## ECM1 (Extracellular matrix protein 1), Equus caballus

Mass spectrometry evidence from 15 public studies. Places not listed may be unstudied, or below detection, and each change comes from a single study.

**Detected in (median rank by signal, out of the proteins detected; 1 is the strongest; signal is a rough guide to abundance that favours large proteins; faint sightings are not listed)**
- blood serum [rank 2 of 66 (1 study)]
- synovial fluid [rank 44 of 420 (2 studies, 43 to 46)]
- common digital extensor tendon [rank 180 of 3800 (1 study)]
- seminal plasma [rank 73 of 550 (1 study)]
- superficial digital flexor tendon [rank 260 of 4600 (1 study)]
- deep digital flexor tendon [rank 280 of 3900 (1 study)]
- myofibroblasts [rank 310 of 3200 (1 study)]
- blood plasma [rank 68 of 110 (2 studies, 55 to 82)]
- dental pulp [rank 360 of 880 (1 study)]
- articular cartilage [rank 720 of 3000 (1 study)]
- right atrium [rank 1100 of 3900 (2 studies, 950 to 1200)]
- right ventricle [rank 1200 of 4600 (1 study)]
- left atrium [rank 1100 of 3100 (3 studies, 300 to 1100)]
- endometrium [rank 1100 of 2000 (1 study)]
- left ventricle [rank 1500 of 3600 (2 studies, 1400 to 1600)]

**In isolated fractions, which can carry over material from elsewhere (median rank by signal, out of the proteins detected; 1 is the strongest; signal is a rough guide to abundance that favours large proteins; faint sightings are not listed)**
- co-culture, culture medium [rank 7 of 600 (1 study)]
- myofibroblasts, culture medium [rank 11 of 610 (1 study)]
- endometrial mesenchymal stem cells, culture medium [rank 25 of 230 (1 study)]
- synovial fluid, depleted of abundant proteins [rank 56 of 280 (1 study)]
- blood plasma, depleted of abundant proteins [rank 120 of 930 (1 study)]

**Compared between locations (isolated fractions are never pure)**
- Equus caballus | deep digital flexor tendon vs common digital extensor tendon | 1.6-fold lower (n=19)